Haloferax volcanii HVO_B0055, Cobalamin biosynthesis protein

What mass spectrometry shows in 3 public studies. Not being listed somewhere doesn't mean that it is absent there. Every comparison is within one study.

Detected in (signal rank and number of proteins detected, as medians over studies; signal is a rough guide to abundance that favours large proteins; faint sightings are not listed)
• cultured cells  #220 of 2100 (2 studies, 180 to 260)

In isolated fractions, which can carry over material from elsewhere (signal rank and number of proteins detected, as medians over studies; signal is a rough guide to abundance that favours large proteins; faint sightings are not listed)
• cultured cells, soluble fraction  #390 of 2200 (1 study)
• cultured cells, membranes  #470 of 2200 (1 study)